# si:dkeyp-38h2.3, Histone H4, Danio rerio [Q0D294]

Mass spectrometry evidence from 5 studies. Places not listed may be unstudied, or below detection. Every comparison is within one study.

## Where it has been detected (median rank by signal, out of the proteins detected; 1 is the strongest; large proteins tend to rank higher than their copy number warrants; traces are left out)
* embryo: #14 of 4600 (2 studies, 6 to 21)
* gut: #21 of 480 (1 study)
* gastrointestinal tract: #53 of 1700 (1 study)

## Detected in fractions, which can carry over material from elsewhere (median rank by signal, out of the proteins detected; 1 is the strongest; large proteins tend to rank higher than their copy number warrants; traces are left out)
* retina photoreceptors, outer segments: #150 of 1000 (1 study)